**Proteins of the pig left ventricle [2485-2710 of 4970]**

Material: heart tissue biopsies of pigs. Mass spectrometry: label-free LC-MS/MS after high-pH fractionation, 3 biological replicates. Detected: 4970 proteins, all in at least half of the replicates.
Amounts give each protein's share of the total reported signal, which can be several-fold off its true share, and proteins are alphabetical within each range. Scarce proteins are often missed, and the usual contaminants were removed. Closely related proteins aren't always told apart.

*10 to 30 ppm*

| gene name | description |
| --- | --- |
| AASDHPPT | aminoadipate-semialdehyde dehydrogenase-phosphopantetheinyl transferase |
| ABCF3 | Uncharacterized protein |
| ABR | active BCR-related |
| ACAD11 | acyl-CoA dehydrogenase family, member 11 |
| ACE | Sus scrofa angiotensin I converting enzyme (peptidyl-dipeptidase A) 1 (ACE), transcript variant 2, mRNA. |
| ACOX2 | acyl-CoA oxidase 2, branched chain |
| ACSL4 | Sus scrofa acyl-CoA synthetase long-chain family member 4 (ACSL4), mRNA. |
| ADA | adenosine deaminase |
| ADGRE5 | CD97 molecule |
| ADK | adenosine kinase |
| AGT | angiotensinogen (serpin peptidase inhibitor, clade A, member 8) |
| AHCYL1 | adenosylhomocysteinase-like 1 |
| AKAP13 | A kinase (PRKA) anchor protein 13 |
| ALDH1A1 | aldehyde dehydrogenase 1 family, member A1 |
| ALR | growth factor, augmenter of liver regeneration |
| ANKFY1 | Uncharacterized protein |
| AP1G1 | Uncharacterized protein |
| AP3B1 | Uncharacterized protein |
| AP3M1 | adaptor-related protein complex 3, mu 1 subunit |
| APOF | Sus scrofa ovarian and testicular apolipoprotein N (ApoN), mRNA. |
| ARF6 | ADP-ribosylation factor 6 |
| ARHGEF11 | Rho guanine nucleotide exchange factor (GEF) 11 |
| ARPC1B | actin related protein 2/3 complex, subunit 1B, 41kDa |
| ASB2 | ankyrin repeat and SOCS box containing 2 |
| ATE1 | arginyltransferase 1 |
| ATL3 | Uncharacterized protein |
| AUH | Uncharacterized protein |
| BMP10 | Uncharacterized protein |
| BOLA1 | bolA family member 1 |
| BRCC3 | BRCA1/BRCA2-containing complex, subunit 3 |
| BRD4 | bromodomain containing 4 |
| C12orf10 | chromosome 12 open reading frame 10 |
| C6 | complement component 6 |
| C8orf82 | chromosome 8 open reading frame 82 |
| CAMK1 | calcium/calmodulin-dependent protein kinase I |
| CAMLG | calcium modulating ligand |
| CBX1 | chromobox homolog 1 |
| CC2D1A | Sus scrofa coiled-coil and C2 domain containing 1A (CC2D1A), mRNA. |
| CD34 | CD34 molecule |
| CDK16 | cyclin-dependent kinase 16 |
| CERS4 | Sus scrofa ceramide synthase 4 (LASS4), mRNA. |
| CHCHD4 | coiled-coil-helix-coiled-coil-helix domain containing 4 |
| CHMP1A | charged multivesicular body protein 1A |
| CHMP2B | charged multivesicular body protein 2B |
| CHORDC1 | cysteine and histidine-rich domain (CHORD) containing 1 |
| CNOT1 | CCR4-NOT transcription complex, subunit 1 |
| COBLL1 | Uncharacterized protein |
| COG2 | component of oligomeric golgi complex 2 |
| COMMD9 | COMM domain containing 9 |
| CPSF7 | cleavage and polyadenylation specific factor 7, 59kDa |
| CSNK1A1 | Casein kinase I isoform alpha |
| CSNK2A2 | Uncharacterized protein |
| CUX1 | cut-like homeobox 1 |
| CXADR |  |
| CYFIP2 | cytoplasmic FMR1 interacting protein 2 |
| DCTN6 | Sus scrofa dynactin 6 (DCTN6), mRNA. |
| DDI2 | DNA-damage inducible 1 homolog 2 (S. cerevisiae) |
| DDRGK1 | DDRGK domain containing 1 |
| DDX21 | DEAD (Asp-Glu-Ala-Asp) box helicase 21 |
| DDX23 | DEAD (Asp-Glu-Ala-Asp) box polypeptide 23 |
| DIAPH1 | diaphanous-related formin 1 |
| DIP2B | DIP2 disco-interacting protein 2 homolog B (Drosophila) |
| DNAJC13 | DnaJ (Hsp40) homolog, subfamily C, member 13 |
| DTNA | dystrobrevin, alpha |
| DYNLL1 | Sus scrofa dynein, light chain, LC8-type 1 (DYNLL1), mRNA. |
| DYNLT1 | Sus scrofa dynein, light chain, Tctex-type 1 (DYNLT1), mRNA. |
| EIF2B3 | eukaryotic translation initiation factor 2B, subunit 3 gamma, 58kDa |
| EML1 | echinoderm microtubule associated protein like 1 |
| ENSSSCG00000001010 | Werner helicase interacting protein 1 |
| ENSSSCG00000001922 | ariadne RBR E3 ubiquitin protein ligase 1 |
| ENSSSCG00000001997 | Uncharacterized protein |
| ENSSSCG00000002437 |  |
| ENSSSCG00000002539 | Uncharacterized protein |
| ENSSSCG00000002861 | nudix (nucleoside diphosphate linked moiety X)-type motif 19 |
| ENSSSCG00000003347 | mitochondrial ribosomal protein L20 |
| ENSSSCG00000003866 | basic transcription factor 3-like 4 |
| ENSSSCG00000005776 | Uncharacterized protein |
| ENSSSCG00000010161 | cytochrome c oxidase assembly factor 6 homolog (S. cerevisiae) |
| ENSSSCG00000010855 | Pyrroline-5-carboxylate reductase |
| ENSSSCG00000012146 | CTP synthase 2 |
| ENSSSCG00000012206 | Uncharacterized protein |
| ENSSSCG00000012806 | trimethyllysine hydroxylase, epsilon |
| ENSSSCG00000015262 | Uncharacterized protein |
| ENSSSCG00000020893 | Sus scrofa transporter 1, ATP-binding cassette, sub-family B (MDR/TAP) (TAP1), mRNA. |
| ENSSSCG00000021029 | Uncharacterized protein |
| ENSSSCG00000021357 | Uncharacterized protein |
| ENSSSCG00000022379 | Uncharacterized protein |
| ENSSSCG00000022408 | Uncharacterized protein |
| ENSSSCG00000023044 | Uncharacterized protein |
| ENSSSCG00000024242 | mitochondrial ribosomal protein L54 |
| ENSSSCG00000025600 | ClpB caseinolytic peptidase B homolog (E. coli) |
| ENSSSCG00000025630 | Uncharacterized protein |
| ENSSSCG00000025886 | Uncharacterized protein |
| ENSSSCG00000026384 |  |
| ENSSSCG00000026524 | Sus scrofa signal transducer and activator of transcription 6, interleukin-4 induced (STAT6), mRNA. |
| ENSSSCG00000027073 | Sus scrofa paraoxonase 2 (PON2), mRNA. |
| ENSSSCG00000027343 | Sus scrofa GABA(A) receptor-associated protein (GABARAP), mRNA. |
| ENSSSCG00000027665 | Uncharacterized protein |
| ENSSSCG00000027931 | NudC domain containing 2 |
| ENSSSCG00000028090 | dual specificity phosphatase 23 |
| ENSSSCG00000029325 | mitochondrial ribosomal protein S9 |
| ENSSSCG00000029399 |  |
| EPB41 | erythrocyte membrane protein band 4.1 |
| FAM151B | family with sequence similarity 151, member B |
| FAT1 | FAT atypical cadherin 1 |
| FBLN2 | Uncharacterized protein |
| FGF1 | Fibroblast growth factor 1 |
| FGL2 | Sus scrofa fibrinogen-like 2 (FGL2), mRNA. |
| FUNDC1 | FUN14 domain containing 1 |
| GABARAPL2 | GABA(A) receptor-associated protein-like 2 |
| GALT | galactose-1-phosphate uridylyltransferase |
| GAS6 | Uncharacterized protein |
| GATAD2B | GATA zinc finger domain containing 2B |
| GATC | Glutamyl-tRNA(Gln) amidotransferase subunit C, mitochondrial |
| GBP4 | Uncharacterized protein |
| GGA1 | golgi-associated, gamma adaptin ear containing, ARF binding protein 1 |
| GIT2 | Uncharacterized protein |
| GNPDA2 | glucosamine-6-phosphate deaminase 2 |
| GOLIM4 | golgi integral membrane protein 4 |
| GON7 | chromosome 14 open reading frame 142 |
| GRWD1 | glutamate-rich WD repeat containing 1 |
| GTPBP1 | GTP binding protein 1 |
| GULP1 |  |
| HBXIP | Uncharacterized protein |
| HEXA |  |
| HHATL | hedgehog acyltransferase-like |
| HIF1AN | Uncharacterized protein |
| INPP5A | inositol polyphosphate-5-phosphatase, 40kDa |
| ITGB2 | Sus scrofa integrin, beta 2 (complement component 3 receptor 3 and 4 subunit) (ITGB2), mRNA. |
| ITGB5 | integrin, beta 5 |
| LANCL2 | LanC lantibiotic synthetase component C-like 2 (bacterial) |
| Lmp7 | Proteasome subunit beta type |
| LRRC20 | leucine rich repeat containing 20 |
| LRSAM1 | Uncharacterized protein |
| LZTFL1 | leucine zipper transcription factor-like 1 |
| MAGED2 |  |
| MAPRE3 | microtubule-associated protein, RP/EB family, member 3 |
| MFGE8 | Sus scrofa milk fat globule-EGF factor 8 protein (MFGE8), mRNA. |
| MGMT | O-6-methylguanine-DNA methyltransferase |
| MIEN1 | migration and invasion enhancer 1 |
| MOBKL3 |  |
| MRC2 | mannose receptor, C type 2 |
| MRPL44 | mitochondrial ribosomal protein L44 |
| MRPL48 | mitochondrial ribosomal protein L48 |
| MRPS18B | Small ribosomal subunit protein mS40 |
| MRPS24 | mitochondrial ribosomal protein S24 |
| MTM1 | myotubularin 1 |
| NCKAP1 | NCK-associated protein 1 |
| NCLN | nicalin |
| NDUFAF1 | NADH dehydrogenase (ubiquinone) complex I, assembly factor 1 |
| NDUFB2 | NADH dehydrogenase (ubiquinone) 1 beta subcomplex, 2, 8kDa |
| NQO1 | NAD(P)H dehydrogenase, quinone 1 |
| NR3C1 | Sus scrofa nuclear receptor subfamily 3, group C, member 1 (glucocorticoid receptor) (NR3C1), mRNA. |
| NRAS | Sus scrofa neuroblastoma RAS viral (v-ras) oncogene homolog (NRAS), mRNA. |
| NSDHL | NAD(P) dependent steroid dehydrogenase-like |
| NTMT1 | N-terminal Xaa-Pro-Lys N-methyltransferase 1 |
| NUFIP2 | nuclear fragile X mental retardation protein interacting protein 2 |
| NUP62 | nucleoporin 62kDa |
| OLFML3 | Olfactomedin-like protein 3 |
| OTUD4 | OTU deubiquitinase 4 |
| OTUD6B | OTU domain containing 6B |
| OXR1 | Uncharacterized protein |
| PAICS | phosphoribosylaminoimidazole carboxylase, phosphoribosylaminoimidazole succinocarboxamide synthetase |
| PALM | paralemmin |
| PC | pyruvate carboxylase |
| PCDH1 | protocadherin 1 |
| PCK2 | Sus scrofa phosphoenolpyruvate carboxykinase 2 (mitochondrial) (PCK2), nuclear gene encoding mitochondrial protein, mRNA. |
| PDE4D | phosphodiesterase 4D, cAMP-specific |
| PDS5A | PDS5, regulator of cohesion maintenance, homolog A (S. cerevisiae) |
| PFAS | phosphoribosylformylglycinamidine synthase |
| PHKG1 | Uncharacterized protein |
| PIP4K2A | phosphatidylinositol-5-phosphate 4-kinase, type II, alpha |
| PKN2 | protein kinase N2 |
| PPM1G | protein phosphatase, Mg2+/Mn2+ dependent, 1G |
| PPP6R3 | protein phosphatase 6, regulatory subunit 3 |
| PREB | prolactin regulatory element binding |
| PROC | protein C (inactivator of coagulation factors Va and VIIIa) |
| PRPF31 | pre-mRNA processing factor 31 |
| PRPF4 | pre-mRNA processing factor 4 |
| PRPF40A | PRP40 pre-mRNA processing factor 40 homolog A (S. cerevisiae) |
| PRRC2A | proline-rich coiled-coil 2A |
| PRXL2B | Prostamide/prostaglandin F synthase |
| PTGS1 | prostaglandin-endoperoxide synthase 1 (prostaglandin G/H synthase and cyclooxygenase) |
| PTP4A2 | protein tyrosine phosphatase type IVA, member 2 |
| PTS | 6-pyruvoyltetrahydropterin synthase |
| RABGGTA | Geranylgeranyl transferase type-2 subunit alpha |
| RRM1 |  |
| S100A16 | Sus scrofa S100 calcium binding protein A16 (S100A16), transcript variant 1, mRNA. |
| SART1 | squamous cell carcinoma antigen recognized by T cells |
| SAT2 | Thialysine N-epsilon-acetyltransferase |
| SCO1 | SCO1 cytochrome c oxidase assembly protein |
| SDF2 | stromal cell-derived factor 2 |
| SERPINB8 | serpin peptidase inhibitor, clade B (ovalbumin), member 8 |
| SH3BGRL | SH3 domain binding glutamate-rich protein like |
| SKIV2L | superkiller viralicidic activity 2-like (S. cerevisiae) |
| SLAIN2 | SLAIN motif family, member 2 |
| SLC25A1 | solute carrier family 25 (mitochondrial carrier |
| SMAP1 | small ArfGAP 1 |
| SNRPE | small nuclear ribonucleoprotein polypeptide E |
| SPARCL1 | Sus scrofa SPARC-like 1 (hevin) (SPARCL1), mRNA. |
| SRC | SRC proto-oncogene, non-receptor tyrosine kinase |
| STRN4 | striatin, calmodulin binding protein 4 |
| STX4 | syntaxin 4 |
| STXBP1 | syntaxin binding protein 1 |
| TARS2 | threonyl-tRNA synthetase 2, mitochondrial (putative) |
| TBCD | tubulin folding cofactor D |
| TBL1XR1 | transducin (beta)-like 1 X-linked receptor 1 |
| TDRD3 | Uncharacterized protein |
| TIAL1 |  |
| TIGAR | chromosome 12 open reading frame 5 |
| TINAGL1 | tubulointerstitial nephritis antigen-like 1 |
| TMED9 |  |
| TOMM40 | translocase of outer mitochondrial membrane 40 homolog (yeast) |
| TOP1 | topoisomerase (DNA) I |
| TRAPPC6B | trafficking protein particle complex 6B |
| TRIP6 | thyroid hormone receptor interactor 6 |
| TSTD1 | thiosulfate sulfurtransferase (rhodanese)-like domain containing 1 |
| U2AF1 | Splicing factor U2AF 35 kDa subunit |
| UBA5 | ubiquitin-like modifier activating enzyme 5 |
| UBE2I | ubiquitin-conjugating enzyme E2I |
| USE1 | unconventional SNARE in the ER 1 homolog (S. cerevisiae) |
| WASL | Wiskott-Aldrich syndrome-like |
| WBP11 | WW domain binding protein 11 |
| WIPF1 | WAS/WASL interacting protein family, member 1 |
| XDH | xanthine dehydrogenase |
| YIF1B | Yip1 interacting factor homolog B (S. cerevisiae) |